## Proton myo-inositol cotransporter (SLC2A13), Homo sapiens

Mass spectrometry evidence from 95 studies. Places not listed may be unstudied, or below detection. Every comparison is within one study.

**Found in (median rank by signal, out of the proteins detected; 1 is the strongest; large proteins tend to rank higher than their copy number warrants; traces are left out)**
- iris [rank 600 of 2800 (1 study)]
- iPSC-derived cortical neurons [rank 1400 of 4600 (1 study)]
- substantia nigra [rank 1600 of 5000 (2 studies, 610 to 2500)]
- retinal pigment epithelium [rank 1900 of 7100 (1 study)]
- pancreatic islets [rank 1700 of 5200 (2 studies, 1600 to 1800)]
- temporal lobe [rank 1500 of 3800 (1 study)]
- premotor cortex [rank 1600 of 3700 (1 study)]
- iPSC-derived retinal pigment epithelium [rank 2300 of 7600 (1 study)]
- brain [rank 1800 of 4300 (2 studies, 1000 to 2600)]
- Ewing sarcoma cells [rank 2400 of 7300 (1 study)]
- hippocampus [rank 2000 of 4800 (3 studies, 1900 to 2700)]
- perirhinal cortex [rank 2100 of 4900 (1 study)]
- entorhinal cortex [rank 2200 of 4800 (1 study)]
- brainstem [rank 2100 of 4000 (1 study)]
- temporal cortex [rank 2300 of 4800 (2 studies, 2000 to 2700)]
- frontal cortex [rank 2100 of 3900 (4 studies, 1900 to 3900)]
- adipose tissue mast cells [rank 1900 of 3000 (1 study)]
- CA1 region of hippocampus [rank 2700 of 5300 (1 study)]
- iPSC-derived midbrain dopaminergic neurons [rank 3100 of 6800 (2 studies, 2300 to 3900)]
- proximal tubular epithelial cells [rank 3000 of 6400 (1 study)]
- white matter [rank 3200 of 6900 (1 study)]
- cerebral cortex [rank 2900 of 5500 (4 studies, 2500 to 3300)]
- valve interstitial cells [rank 3400 of 7600 (1 study)]
- dentate gyrus [rank 2800 of 4900 (1 study)]
- IMR-90 cells [rank 3700 of 8100 (1 study)]
- pancreatic neuroendocrine neoplasm [rank 3400 of 7000 (1 study)]
- coronary artery smooth muscle cells [rank 2600 of 4000 (1 study)]
- prefrontal cortex [rank 4000 of 8500 (1 study)]
- hepatocytes [rank 3100 of 5100 (1 study)]
- skin-derived mast cells [rank 2800 of 4100 (1 study)]
- prostate cancer organoids [rank 3900 of 7100 (1 study)]
- hepatic stellate cells [rank 3700 of 6400 (1 study)]
- hippocampal graft (Homo sapiens with Mus musculus) [rank 4100 of 7600 (1 study)]
- jejunal enterocytes [rank 3800 of 6200 (1 study)]
- cultured adipocytes [rank 3800 of 6000 (1 study)]
- A673 cells [rank 3900 of 6300 (1 study)]
- BJ-5ta cells [rank 4000 of 6400 (1 study)]
- iPSC-derived dopaminergic neurons [rank 4700 of 8800 (1 study)]
- pancreatic tumor [rank 4500 of 7600 (1 study)]
- cortical organoids [rank 4200 of 6100 (1 study)]
- iPSC-derived cardiomyocytes [rank 5700 of 11000 (1 study)]
- RC-K8 cells [rank 5000 of 7800 (1 study)]
- Huh7 cells [rank 5600 of 9800 (3 studies, 4900 to 6100)]
- iPSC-derived macrophages [rank 5500 of 9100 (1 study)]
- melanoma [rank 5000 of 7300 (1 study)]
- microglia [rank 5000 of 7200 (1 study)]
- A549 cells [rank 5400 of 8400 (2 studies, 5000 to 5800)]
- Flp-In T-REx 293 cells [rank 5400 of 8300 (1 study)]
- lentoid bodies [rank 5600 of 8700 (1 study)]
- HT-1080 cells [rank 5600 of 8900 (1 study)]
- KCNR cells [rank 5800 of 8700 (1 study)]
- HEK293 cells [rank 6700 of 11000 (1 study)]
- SH-SY5Y cells [rank 6200 of 9400 (1 study)]
- LS180 cells [rank 7600 of 11000 (1 study)]

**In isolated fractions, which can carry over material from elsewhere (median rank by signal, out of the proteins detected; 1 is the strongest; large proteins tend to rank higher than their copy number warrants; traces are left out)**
- substantia nigra, neuromelanin granules [rank 380 of 1800 (1 study)]
- A549 cells, late endosomes (Homo sapiens with Influenza A virus) [rank 2100 of 7200 (1 study)]

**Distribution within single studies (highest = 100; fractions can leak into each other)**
- SK-BR-3 cells 100, HCC1569 cells 100, HCC1187 cells 58, MCF7 cells 53, down to HCC1954 cells 23
- HCC1419 cells 100, CAL-51 cells 47, SUM149PT cells 40, T47D cells 38, down to BT-20 cells 24
- ALL-PO cells 100, CCRF-CEM cells 71, MOLT-16 cells 55, HPB-ALL cells 55, down to COG-LL-394h cells 4

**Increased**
- human A431 epidermoid carcinoma cells; gefitinib (48 h) vs untreated, both with BCL6 siRNA: 1.7x (n=3)
- human Calu-3 lung adenocarcinoma cells; ancestral SARS-CoV-2 (7 days) vs not infected: 1.3x (n=3)
- 10-week cortical organoids differentiated from human induced pluripotent stem cells vs human induced pluripotent stem cells (UCLiOO017-A-1 line); cortical organoids (IDMA medium) vs undifferentiated iPSCs: quantified only in IDMA organoid (n=3)
- 10-week cortical organoids differentiated from human induced pluripotent stem cells vs human induced pluripotent stem cells (UCLiOO017-A-1 line); cortical organoids (BrainPhys medium) vs undifferentiated iPSCs: quantified only in BrainPhys organoid (n=3)
- human neural stem cells differentiated in culture for 14 days vs human neural stem cells in culture; 14 days of differentiation (PBS) vs undifferentiated: 2.3x (n=3)
- embryoid bodies differentiated from human HS980 embryonic stem cells vs human HS980 embryonic stem cells; embryoid body differentiation vs undifferentiated stem cells: 1.6x (n=3)
- human EW-7 Ewing sarcoma cells with doxycycline-inducible EWSR1-FLI1 shRNA; doxycycline-induced EWSR1-FLI1 knockdown vs untreated: 1.6x (n=3)
- human GSC456 glioblastoma stem cells; YRDC knockdown vs control knockdown, both in high threonine medium: 1.4x (n=4)
- human HCC827 lung adenocarcinoma cells; gefitinib-resistant HCC827/GR vs parental HCC827: 2.9x (n=3)
- human HCCLM3 hepatocellular carcinoma cells; TGFB1 (10 ng/mL, 48 h) vs untreated: 1.7x (n=3)
- human Huh7 hepatoma cells; MERS-CoV infection (24 h) vs mock: 1.3x (n=3)
- NP-40-soluble fraction of human IMR90 lung fibroblasts; replicative senescent vs proliferative: 1.6x (n=4)
- human IMR90 lung fibroblasts; replicative senescence vs proliferative, both treated with 8 uM Bortezomib for 4 h: 1.7x (n=4)
- human hiPSC-derived Ngn2-induced neurons vs human hiPSCs; Ngn2-induced neurons (18 days) vs hiPSCs: 3.3x (n=2)
- human iPSC-derived cells carrying doxycycline-inducible NGN2, cultured feeder-free; day 14 of neuronal induction vs undifferentiated iPSCs: quantified only in Day 14 neurons (n=3)
- human induced pluripotent stem cells differentiated into keratinocytes in culture; day 17 of differentiation vs day 0: 2.8x (n=5)
- human Ff-I01 iPSCs differentiated into hepatocyte-like cells in 2D culture; day 9 of differentiation vs day 0 iPSCs: 1.8x (n=3)
- human Ff-I01 iPSCs differentiated into hepatocyte-like cells in 2D culture; day 11 of differentiation vs day 0 iPSCs: 3.8x (n=3)
- human Ff-I01 iPSCs differentiated into hepatocyte-like cells in 2D culture; day 13 of differentiation vs day 0 iPSCs: 7.1x (n=3)
- human Ff-I01 iPSCs differentiated into hepatocyte-like cells in 2D culture; day 17 of differentiation vs day 0 iPSCs: 8.2x (n=2)
- human Ff-I01 iPSCs differentiated into hepatocyte-like cells in 2D culture; day 21 of differentiation vs day 0 iPSCs: 4.5x (n=3)
- lysosomes isolated by Lyso-IP from human K562 CRISPRi cells (total lysosomal extract); MYLIP knockdown vs non-targeting control: 1.4x (n=3)
- human PANC-1 pancreatic cancer cells; RMC-7977 (168 h) vs DMSO: 2.9x (n=3)
- human PaTu-8902 pancreatic cancer cells; 500 nM brequinar (7 days) vs DMSO: 1.6x (n=3)
- human SH-SY5Y neuroblastoma cells; retinoic acid in 10% FBS for 6 days vs undifferentiated: 1.6x (n=3)
- human SK-MEL-2 melanoma cells; CDS2 knockout vs control sgRNA: 1.9x (n=4)
- human WI-38 fibroblast cells; aging vs control: 2.5x

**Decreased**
- human HL-60 clone 15 cells; sodium butyrate (0.5 mM, 5 days) vs undifferentiated: 1.8x (n=4)
- human HL-60 clone 15 cells; sodium butyrate plus IL-5 (5 days) vs undifferentiated: 2x (n=4)
- human induced pluripotent stem cells differentiated into keratinocytes in culture; passage 0 vs day 17 of differentiation: 2.1x (n=5)
- lysosomes isolated by Lyso-IP from human K562 CRISPRi cells (total lysosomal extract); ATP6V1E1 knockdown vs non-targeting control: 1.6x (n=3)
- human induced pluripotent stem cell-derived retinal pigment epithelium monolayers; 48 h after enzymatic dissociation vs undissociated monolayer: 1.8x (n=3)
- PMA-differentiated human THP-1 macrophages; MVA infection with cytosine arabinoside (12 h) vs mock-infected (12 h): 1.3x (n=2)
- human UM-Chor1 chordoma cells expressing Cas9; TBXT-inhibiting DARPin D4 vs control DARPin E3_5, both with non-targeting sgRNA: 2.4x (n=3)
- human UM-Chor1 chordoma cells expressing Cas9; TBXT-inhibiting DARPin D4 vs control DARPin E3_5, both with IGFBP3 knockout: 3.1x (n=3)
- tissue-engineered human veins; reconditioning with whole blood vs decellularized: 1.8x (n=15)

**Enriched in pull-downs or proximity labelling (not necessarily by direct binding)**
- streptavidin pull-downs of biotinylated proteins from human Flp-In T-REx 293 cells expressing TurboID fusions; TurboID-TMEM192 vs cytosolic TurboID-NES, both after starvation and replenishment: quantified only in TMEM192 replenished (n=3)
- primary high-grade serous ovarian cancer cells derived from patient ascites and cultured ex vivo; 3D spheres enriched for cancer stem cells vs adherent 2D culture: 3.1x (n=10)

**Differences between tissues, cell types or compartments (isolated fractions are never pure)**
- Homo sapiens A549 cells; late vs early endosomes, infected without amphotericin B: 5.8x higher (n=3)
- extracellular vesicles isolated by density gradient from postmortem brain tissue of individuals with Alzheimer's disease; density fraction 4 (endo-lysosomal-enriched EVs) vs fraction 1 (plasma membrane-enriched EVs): 2.4x higher (n=8)
- extracellular vesicles isolated by density gradient from postmortem brain tissue of individuals with Alzheimer's disease; density fraction 7 (mitochondria-enriched EVs) vs fraction 4 (endo-lysosomal-enriched EVs): 1.8x lower (n=8)
- Homo sapiens; islets vs exocrine tissue, non-pregnant: 5.7x higher (n=6)

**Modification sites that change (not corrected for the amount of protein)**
- S17 phosphorylation (Q96QE2): human cardiac myocytes (HCM) in culture; 10% serum (10 min) vs untreated: 2x higher (n=4)
- S6 phosphorylation (Q96QE2): human cardiac myocytes (HCM) in culture; 10% serum (10 min) vs untreated: 2.6x lower (n=4)
- S6 phosphorylation (Q96QE2): human ML-1 cells; 10% serum (10 min) vs untreated: 2.7x higher (n=4)
- S640 phosphorylation (Q96QE2): human OVCAR5 ovarian cancer cells; cisplatin for 24 h vs untreated, V5-CT45 cells: 2.1x lower (n=4)
- S640 and/or S645 phosphorylation (Q96QE2): human iPSC-derived alveolar epithelial type 2 cells carrying doxycycline-inducible KRAS G12D; doxycycline-induced KRAS G12D vs vehicle: 1.6x lower (n=4)
- S645 phosphorylation (Q96QE2): human foreskin fibroblast HFF-1 cells; monkeypox virus infection (24 h) vs mock: 1.6x higher (n=5)
- Y11 phosphotyrosine (Q96QE2): human TMD8 lymphoma cells expressing BTK; pirtobrutinib vs DMSO in BTK L528W cells: 1.5x higher (n=3)